**At4g17280 (Cytochrome b561 and DOMON domain-containing protein At4g17280) in Arabidopsis thaliana**

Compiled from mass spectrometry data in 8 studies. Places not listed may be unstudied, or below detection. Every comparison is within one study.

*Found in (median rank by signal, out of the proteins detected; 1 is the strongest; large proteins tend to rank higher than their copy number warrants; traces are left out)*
root — #2800 of 6600 (5 studies, 1500 to 4200)

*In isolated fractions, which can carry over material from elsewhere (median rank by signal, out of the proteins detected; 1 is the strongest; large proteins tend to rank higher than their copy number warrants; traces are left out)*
root, plasma membrane — #500 of 4800 (1 study)

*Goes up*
Arabidopsis thaliana plants; nitrogen starvation vs control with nitrogen, in atg5 knockout: quantified only in atg5 N starvation (n=4)
Arabidopsis thaliana plants; nitrogen starvation vs control with nitrogen, in atg7 knockout: quantified only in atg7 N starvation (n=4)
Arabidopsis thaliana plants; nitrogen starvation vs control with nitrogen, in atg8 nine-gene mutant: 19x (n=4)

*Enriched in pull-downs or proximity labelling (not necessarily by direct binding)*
streptavidin pull-downs from roots of Arabidopsis thaliana seedlings fed biotin; CASP1-TurboID vs cytosolic TurboID: 6.7x (n=3)